**RCSD1 Uncharacterized protein in Gallus gallus [A0A1D5PM09]**

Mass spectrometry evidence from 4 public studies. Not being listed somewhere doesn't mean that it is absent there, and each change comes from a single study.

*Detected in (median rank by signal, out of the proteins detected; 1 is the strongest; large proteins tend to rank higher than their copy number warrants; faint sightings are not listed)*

- bursa of Fabricius (Gallus gallus with Reticuloendotheliosis virus) — no. 1200 of 5600 (1 study)
- skeletal muscle — no. 570 of 1000 (1 study)
- DT40 cells — no. 1600 of 6100 (1 study)

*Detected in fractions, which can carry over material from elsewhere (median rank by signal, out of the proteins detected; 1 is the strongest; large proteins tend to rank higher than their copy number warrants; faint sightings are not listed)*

- DT40 cells, chromatin — no. 770 of 4200 (1 study)